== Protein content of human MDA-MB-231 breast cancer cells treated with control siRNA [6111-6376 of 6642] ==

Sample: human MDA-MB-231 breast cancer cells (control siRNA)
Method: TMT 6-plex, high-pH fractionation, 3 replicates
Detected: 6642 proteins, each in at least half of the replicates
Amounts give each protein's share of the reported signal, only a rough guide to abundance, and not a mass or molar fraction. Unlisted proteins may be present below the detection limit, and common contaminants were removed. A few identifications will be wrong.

rank,gene,description,amount (ppm)
6111,MILR1,Allergin-1,5.6
6112,ERCC1,DNA excision repair protein ERCC-1,5.6
6113,THBD,Thrombomodulin,5.6
6114,NR2C2,Nuclear receptor subfamily 2 group C member 2,5.6
6115,CTDSPL,CTD small phosphatase-like protein,5.5
6116,CETN3,Centrin-3,5.5
6117,MSMO1,Methylsterol monooxygenase 1,5.5
6118,SPICE1,Spindle and centriole-associated protein 1,5.5
6119,ESCO1,N-acetyltransferase ESCO1,5.5
6120,SHROOM3,Protein Shroom3,5.5
6121,ZFAND2B,AN1-type zinc finger protein 2B,5.5
6122,MAML1,Mastermind-like protein 1,5.5
6123,IFNGR1,Interferon gamma receptor 1,5.5
6124,PTGFRN,Prostaglandin F2 receptor negative regulator,5.5
6125,KAT6A,Histone acetyltransferase KAT6A,5.5
6126,TSC22D1,TSC22 domain family protein 1,5.5
6127,MTF2,Metal-response element-binding transcription factor 2,5.5
6128,NTAQ1,Protein N-terminal glutamine amidohydrolase,5.5
6129,MED13,Mediator of RNA polymerase II transcription subunit 13,5.5
6130,IL13RA1,Interleukin-13 receptor subunit alpha-1,5.5
6131,DNAJB2,DnaJ homolog subfamily B member 2,5.5
6132,ABCB6,ATP-binding cassette sub-family B member 6,5.4
6133,XPA,DNA repair protein complementing XP-A cells,5.4
6134,ALAS1,"5-aminolevulinate synthase, non-specific, mitochondrial",5.4
6135,RIC8B,Synembryn-B,5.4
6136,PYGO2,Pygopus homolog 2,5.4
6137,DMXL1,DmX-like protein 1,5.4
6138,INPP5B,"Type II inositol 1,4,5-trisphosphate 5-phosphatase",5.4
6139,ACVR1,Activin receptor type-1,5.4
6140,CUEDC1,CUE domain-containing protein 1,5.4
6141,PHACTR4,Phosphatase and actin regulator 4,5.4
6142,TSEN15,tRNA-splicing endonuclease subunit Sen15,5.4
6143,RPUSD1,RNA pseudouridylate synthase domain-containing protein 1,5.4
6144,YIF1B,Protein YIF1B,5.4
6145,PPRC1,Peroxisome proliferator-activated receptor gamma coactivator-related protein 1,5.4
6146,CTIF,CBP80/20-dependent translation initiation factor,5.4
6147,CRCP,DNA-directed RNA polymerase III subunit RPC9,5.3
6148,SP2,Transcription factor Sp2,5.3
6149,WDR35,WD repeat-containing protein 35,5.3
6150,ANKRD13C,Ankyrin repeat domain-containing protein 13C,5.3
6151,GRAMD1B,Protein Aster-B,5.3
6152,EIF2AK1,Eukaryotic translation initiation factor 2-alpha kinase 1,5.3
6153,CKS2,Cyclin-dependent kinases regulatory subunit 2,5.3
6154,CEP170B,Centrosomal protein of 170 kDa protein B,5.3
6155,KIAA0513,Uncharacterized protein KIAA0513,5.3
6156,ELK1,ETS domain-containing protein Elk-1,5.3
6157,IL1B,Interleukin-1 beta,5.3
6158,PMM1,Phosphomannomutase 1,5.3
6159,FBXO9,F-box only protein 9,5.3
6160,APCDD1L,Protein APCDD1-like,5.2
6161,STK17B,Serine/threonine-protein kinase 17B,5.2
6162,JMJD4,2-oxoglutarate and iron-dependent oxygenase JMJD4,5.2
6163,KIAA1468,LisH domain and HEAT repeat-containing protein KIAA1468,5.2
6164,PSEN1,Presenilin-1,5.2
6165,NOMO1,Nodal modulator 1,5.2
6166,CHSY1,Chondroitin sulfate synthase 1,5.2
6167,ABCD1,ATP-binding cassette sub-family D member 1,5.2
6168,TENT4B,Terminal nucleotidyltransferase 4B,5.2
6169,SNAPC4,snRNA-activating protein complex subunit 4,5.2
6170,LCMT2,tRNA wybutosine-synthesizing protein 4,5.2
6171,TRAFD1,TRAF-type zinc finger domain-containing protein 1,5.2
6172,SLC12A7,Solute carrier family 12 member 7,5.2
6173,JUND,Transcription factor JunD,5.1
6174,DMXL2,DmX-like protein 2,5.1
6175,ATXN3,Ataxin-3,5.1
6176,RALGAPA1,Ral GTPase-activating protein subunit alpha-1,5.1
6177,RXRA,Retinoic acid receptor RXR-alpha,5.1
6178,FCHSD2,FCH and double SH3 domains protein 2,5.1
6179,TEPSIN,AP-4 complex accessory subunit Tepsin,5.1
6180,CHEK2,Serine/threonine-protein kinase Chk2,5.1
6181,PACC1,Proton-activated chloride channel,5.1
6182,TRMT61B,"tRNA (adenine(58)-N(1))-methyltransferase, mitochondrial",5.1
6183,PTPRE,Receptor-type tyrosine-protein phosphatase epsilon,5
6184,ENDOG,"Endonuclease G, mitochondrial",5
6185,PKN3,Serine/threonine-protein kinase N3,5
6186,LTO1,Protein LTO1 homolog,5
6187,ERCC4,DNA repair endonuclease XPF,5
6188,C2CD3,C2 domain-containing protein 3,5
6189,RSPRY1,RING finger and SPRY domain-containing protein 1,5
6190,NRBP2,Nuclear receptor-binding protein 2,5
6191,CLOCK,Circadian locomoter output cycles protein kaput,5
6192,MGLL,Monoglyceride lipase,5
6193,DCAF11,DDB1- and CUL4-associated factor 11,4.9
6194,ATF7,Cyclic AMP-dependent transcription factor ATF-7,4.9
6195,MYO9A,Unconventional myosin-IXa,4.9
6196,MAX,Protein max,4.9
6197,UNK,RING finger protein unkempt homolog,4.9
6198,PYROXD2,Pyridine nucleotide-disulfide oxidoreductase domain-containing protein 2,4.9
6199,CYBA,Cytochrome b-245 light chain,4.9
6200,COL5A1,Collagen alpha-1(V) chain,4.9
6201,GALM,Galactose mutarotase,4.9
6202,HDAC3,Histone deacetylase 3,4.9
6203,FZD7,Frizzled-7,4.9
6204,H0YIV9,"Glutamyl-tRNA(Gln) amidotransferase subunit C, mitochondrial",4.9
6205,FRMD5,FERM domain-containing protein 5,4.9
6206,NR1H3,Oxysterols receptor LXR-alpha,4.9
6207,FAM89A,Protein FAM89A,4.9
6208,STARD10,PCTP-like protein,4.9
6209,KDM1B,Lysine-specific histone demethylase 2,4.9
6210,KNL1,Outer kinetochore KNL1 complex subunit KNL1,4.8
6211,NKIRAS2,NF-kappa-B inhibitor-interacting Ras-like protein 2,4.8
6212,AP4M1,AP-4 complex subunit mu-1,4.8
6213,LIPE,Hormone-sensitive lipase,4.8
6214,FRK,Tyrosine-protein kinase FRK,4.8
6215,SPIRE1,Protein spire homolog 1,4.8
6216,BOD1,Biorientation of chromosomes in cell division protein 1,4.8
6217,MORC4,MORC family CW-type zinc finger protein 4,4.8
6218,DENND5B,DENN domain-containing protein 5B,4.8
6219,CHD6,Chromodomain-helicase-DNA-binding protein 6,4.7
6220,VPS37C,Vacuolar protein sorting-associated protein 37C,4.7
6221,LYSMD3,LysM and putative peptidoglycan-binding domain-containing protein 3,4.7
6222,TRUB2,"Pseudouridylate synthase TRUB2, mitochondrial",4.7
6223,FEM1B,Protein fem-1 homolog B,4.7
6224,EDRF1,Erythroid differentiation-related factor 1,4.7
6225,USP33,Ubiquitin carboxyl-terminal hydrolase 33,4.7
6226,GPN3,GPN-loop GTPase 3,4.7
6227,ZFYVE26,Zinc finger FYVE domain-containing protein 26,4.7
6228,HIRA,Protein HIRA,4.7
6229,MAP4K2,Mitogen-activated protein kinase kinase kinase kinase 2,4.7
6230,TMEM59,Transmembrane protein 59,4.7
6231,CCDC71L,Coiled-coil domain-containing protein 71L,4.7
6232,GGT1,Glutathione hydrolase 1 proenzyme,4.7
6233,ERCC6,DNA excision repair protein ERCC-6,4.7
6234,CFAP410,Cilia- and flagella-associated protein 410,4.7
6235,DEPDC1B,DEP domain-containing protein 1B,4.6
6236,TPK1,Thiamine pyrophosphokinase 1,4.6
6237,IFT172,Intraflagellar transport protein 172 homolog,4.6
6238,DGAT1,Diacylglycerol O-acyltransferase 1,4.6
6239,BMPR2,Bone morphogenetic protein receptor type-2,4.6
6240,CDPF1,Cysteine-rich DPF motif domain-containing protein 1,4.6
6241,TMEM260,Protein O-mannosyl-transferase TMEM260,4.6
6242,KIAA0930,Uncharacterized protein KIAA0930,4.6
6243,TRMT13,tRNA:m(4)X modification enzyme TRM13 homolog,4.6
6244,C19orf12,Protein C19orf12,4.6
6245,SIRT6,NAD-dependent protein deacylase sirtuin-6,4.6
6246,USF2,Upstream stimulatory factor 2,4.5
6247,FAAP100,Fanconi anemia core complex-associated protein 100,4.5
6248,APOL2,Apolipoprotein L2,4.5
6249,STK35,Serine/threonine-protein kinase 35,4.5
6250,DHDDS,Dehydrodolichyl diphosphate synthase complex subunit DHDDS,4.5
6251,IFT80,Intraflagellar transport protein 80 homolog,4.5
6252,BACE1,Beta-secretase 1,4.5
6253,RAB4B,Ras-related protein Rab-4B,4.5
6254,REXO1,RNA exonuclease 1 homolog,4.5
6255,PWWP2A,PWWP domain-containing protein 2A,4.5
6256,MYL12B,Myosin regulatory light chain 12B,4.5
6257,TBC1D22A,TBC1 domain family member 22A,4.5
6258,ATP1A2,Sodium/potassium-transporting ATPase subunit alpha-2,4.5
6259,MLXIP,MLX-interacting protein,4.5
6260,AP4B1,AP-4 complex subunit beta-1,4.5
6261,ALKBH7,"Alpha-ketoglutarate-dependent dioxygenase alkB homolog 7, mitochondrial",4.4
6262,MIF4GD,MIF4G domain-containing protein,4.4
6263,MAN2A2,Alpha-mannosidase 2x,4.4
6264,PHF20,PHD finger protein 20,4.4
6265,ARFGEF3,Brefeldin A-inhibited guanine nucleotide-exchange protein 3,4.4
6266,PARP10,Poly [ADP-ribose] polymerase,4.4
6267,PDZD11,PDZ domain-containing protein 11,4.4
6268,GNA15,Guanine nucleotide-binding protein subunit alpha-15,4.4
6269,AKTIP,AKT-interacting protein,4.4
6270,LEPROT,Leptin receptor gene-related protein,4.4
6271,FBH1,F-box DNA helicase 1,4.4
6272,ABCC3,ATP-binding cassette sub-family C member 3,4.3
6273,DCAF6,DDB1- and CUL4-associated factor 6,4.3
6274,CEP152,Centrosomal protein of 152 kDa,4.3
6275,PEX13,Peroxisomal membrane protein PEX13,4.3
6276,METAP1D,"Methionine aminopeptidase 1D, mitochondrial",4.3
6277,ZNF280C,Zinc finger protein 280C,4.3
6278,UPF3A,Regulator of nonsense transcripts 3A,4.3
6279,PABPC1L,Polyadenylate-binding protein 1-like,4.3
6280,FICD,Protein adenylyltransferase FICD,4.3
6281,CRELD1,Protein disulfide isomerase CRELD1,4.3
6282,SSH2,Protein phosphatase Slingshot homolog 2,4.3
6283,PECR,Peroxisomal trans-2-enoyl-CoA reductase,4.2
6284,SLC25A44,Solute carrier family 25 member 44,4.2
6285,RFFL,E3 ubiquitin-protein ligase rififylin,4.2
6286,OAF,Out at first protein homolog,4.2
6287,FAM221A,Protein FAM221A,4.2
6288,ATP6V0A4,V-type proton ATPase 116 kDa subunit a 4,4.2
6289,SULT1A3,Sulfotransferase 1A3,4.2
6290,RPL36AL,Ribosomal protein eL42-like,4.2
6291,SERPINA3,Alpha-1-antichymotrypsin,4.2
6292,DCAF15,DDB1- and CUL4-associated factor 15,4.2
6293,FIG4,Polyphosphoinositide phosphatase,4.2
6294,CTDSP1,Carboxy-terminal domain RNA polymerase II polypeptide A small phosphatase 1,4.2
6295,DTX2,Probable E3 ubiquitin-protein ligase DTX2,4.2
6296,BCORL1,BCL-6 corepressor-like protein 1,4.1
6297,CAB39L,Calcium-binding protein 39-like,4.1
6298,PGS1,"CDP-diacylglycerol--glycerol-3-phosphate 3-phosphatidyltransferase, mitochondrial",4.1
6299,STARD13,StAR-related lipid transfer protein 13,4.1
6300,TFPT,TCF3 fusion partner,4.1
6301,SIDT2,SID1 transmembrane family member 2,4.1
6302,PRDM10,PR domain zinc finger protein 10,4.1
6303,WDR19,WD repeat-containing protein 19,4.1
6304,FBXL12,F-box/LRR-repeat protein 12,4.1
6305,NDUFAF7,"Protein arginine methyltransferase NDUFAF7, mitochondrial",4.1
6306,TAOK2,Serine/threonine-protein kinase TAO2,4.1
6307,AASDH,Beta-alanine-activating enzyme,4.1
6308,NACA2,Nascent polypeptide-associated complex subunit alpha-2,4
6309,ANKRD27,Ankyrin repeat domain-containing protein 27,4
6310,SAMD9L,Sterile alpha motif domain-containing protein 9-like,4
6311,SLC39A1,Zinc transporter ZIP1,4
6312,RC3H1,Roquin-1,4
6313,KHDRBS3,"KH domain-containing, RNA-binding, signal transduction-associated protein 3",4
6314,OFD1,Centriole and centriolar satellite protein OFD1,4
6315,LIN9,Protein lin-9 homolog,4
6316,CAV2,Caveolin-2,4
6317,CLN3,Battenin,4
6318,PLXNA2,Plexin-A2,3.9
6319,ZRSR2,U2 small nuclear ribonucleoprotein auxiliary factor 35 kDa subunit-related protein 2,3.9
6320,UBTD2,Ubiquitin domain-containing protein 2,3.9
6321,LPIN1,Phosphatidate phosphatase LPIN1,3.9
6322,HSP90AB4P,Putative heat shock protein HSP 90-beta 4,3.9
6323,CCHCR1,Coiled-coil alpha-helical rod protein 1,3.9
6324,DUS1L,tRNA-dihydrouridine(16/17) synthase [NAD(P)(+)]-like,3.9
6325,IL17RA,Interleukin-17 receptor A,3.9
6326,ICE2,Little elongation complex subunit 2,3.9
6327,CRACR2A,EF-hand calcium-binding domain-containing protein 4B,3.9
6328,FBXO45,F-box/SPRY domain-containing protein 1,3.9
6329,PPP2R5B,Serine/threonine-protein phosphatase 2A 56 kDa regulatory subunit beta isoform,3.9
6330,H2AZ2,Histone H2A.V,3.9
6331,TWNK,Twinkle mtDNA helicase,3.8
6332,HLA-G,"HLA class I histocompatibility antigen, alpha chain G",3.8
6333,RAD17,Cell cycle checkpoint protein RAD17,3.8
6334,CSPG4,Chondroitin sulfate proteoglycan 4,3.8
6335,CARD10,Caspase recruitment domain-containing protein 10,3.8
6336,THUMPD2,U6 snRNA (guanine-N(2))-methyltransferase THUMPD2,3.8
6337,RABGAP1L,Rab GTPase-activating protein 1-like,3.8
6338,SP140L,Nuclear body protein SP140-like protein,3.8
6339,APLF,Aprataxin and PNK-like factor,3.8
6340,TAF12,Transcription initiation factor TFIID subunit 12,3.8
6341,RAB36,Ras-related protein Rab-36,3.8
6342,WWP2,NEDD4-like E3 ubiquitin-protein ligase WWP2,3.8
6343,EFCAB14,EF-hand calcium-binding domain-containing protein 14,3.7
6344,AMDHD2,N-acetylglucosamine-6-phosphate deacetylase,3.7
6345,MYO5B,Unconventional myosin-Vb,3.7
6346,DERPC,Decreased expression in renal and prostate cancer protein,3.7
6347,GOLPH3L,Golgi phosphoprotein 3-like,3.7
6348,UNC13B,Protein unc-13 homolog B,3.7
6349,ACTN3,Alpha-actinin-3,3.7
6350,FASTKD3,"FAST kinase domain-containing protein 3, mitochondrial",3.7
6351,ESS2,Splicing factor ESS-2 homolog,3.7
6352,PHACTR2,Phosphatase and actin regulator 2,3.7
6353,CROCC,Rootletin,3.7
6354,TIMELESS,Protein timeless homolog,3.7
6355,ANAPC16,Anaphase-promoting complex subunit 16,3.6
6356,PLEKHM1,Pleckstrin homology domain-containing family M member 1,3.6
6357,TAB3,TGF-beta-activated kinase 1 and MAP3K7-binding protein 3,3.6
6358,HSPA1L,Heat shock 70 kDa protein 1-like,3.6
6359,GATA6,Transcription factor GATA-6,3.6
6360,LHPP,Phospholysine phosphohistidine inorganic pyrophosphate phosphatase,3.6
6361,SPG11,Spatacsin,3.6
6362,CUL9,Cullin-9,3.6
6363,ALDH3B1,Aldehyde dehydrogenase family 3 member B1,3.6
6364,TCF3,Transcription factor E2-alpha,3.6
6365,CAMKMT,Calmodulin-lysine N-methyltransferase,3.6
6366,ANKRD11,Ankyrin repeat domain-containing protein 11,3.6
6367,MAPKAPK5,MAP kinase-activated protein kinase 5,3.6
6368,CHST11,Carbohydrate sulfotransferase 11,3.6
6369,OTULINL,Inactive ubiquitin thioesterase OTULINL,3.6
6370,TBC1D8B,TBC1 domain family member 8B,3.6
6371,PMS2,Mismatch repair endonuclease PMS2,3.6
6372,TRIAP1,TP53-regulated inhibitor of apoptosis 1,3.5
6373,OSBPL5,Oxysterol-binding protein-related protein 5,3.5
6374,TERF2,Telomeric repeat-binding factor 2,3.5
6375,GMEB2,Glucocorticoid modulatory element-binding protein 2,3.5
6376,TGIF1,Homeobox protein TGIF1,3.5